# Sus scrofa Olfactomedin-like domain-containing protein (OLFML1)

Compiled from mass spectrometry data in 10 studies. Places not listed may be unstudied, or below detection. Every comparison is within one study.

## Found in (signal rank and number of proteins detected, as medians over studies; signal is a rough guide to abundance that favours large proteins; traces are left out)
• endometrium [no. 930 of 5100 (1 study)]
• lung [no. 730 of 2800 (2 studies, 570 to 900)]
• lung [no. 1100 of 6100 (1 study)]
• breast [no. 870 of 2200 (1 study)]
• lung lower lobe [no. 1100 of 3200 (1 study)]
• lung upper lobe [no. 1100 of 2900 (1 study)]
• skeletal muscle [no. 1700 of 3000 (1 study)]
• pancreas [no. 3100 of 6500 (2 studies, 2900 to 3200)]

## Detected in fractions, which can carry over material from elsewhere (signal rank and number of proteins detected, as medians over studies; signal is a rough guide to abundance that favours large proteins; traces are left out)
• small intestine, decellularized extracellular matrix [no. 56 of 730 (1 study)]
• breast, decellularized extracellular matrix [no. 210 of 1300 (1 study)]

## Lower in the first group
• lung biopsies of anaesthetised Yorkshire pigs; endpoint after lipopolysaccharide-induced lung injury vs before injury: 1.7-fold (n=5)